Title: HIPP07 (Heavy metal-associated isoprenylated plant protein 7), Arabidopsis thaliana [Q9C5D3]

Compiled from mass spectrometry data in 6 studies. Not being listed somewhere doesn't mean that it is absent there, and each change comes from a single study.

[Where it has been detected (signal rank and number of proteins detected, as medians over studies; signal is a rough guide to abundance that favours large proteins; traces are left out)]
  seed: no. 2100 of 7800 (1 study)
  whole plant: no. 3000 of 7300 (2 studies, 1400 to 4700)
  leaf: no. 2900 of 4300 (1 study)

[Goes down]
  leaves of 28-day-old Arabidopsis thaliana plants | pNHP1 line vs wild type | 2.5-fold (n=3)
  leaves of 28-day-old Arabidopsis thaliana plants | pNHP2 line vs wild type | 2-fold (n=3)

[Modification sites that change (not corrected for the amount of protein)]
  K118 ubiquitination (K-ε-GG) (Q9C5D3): 10-day-old Arabidopsis thaliana seedlings | dexamethasone (10 µM, 6 h, VND7 induction) vs mock, in VND7-VP16-GR line | quantified only in VND7 DEX (n=4)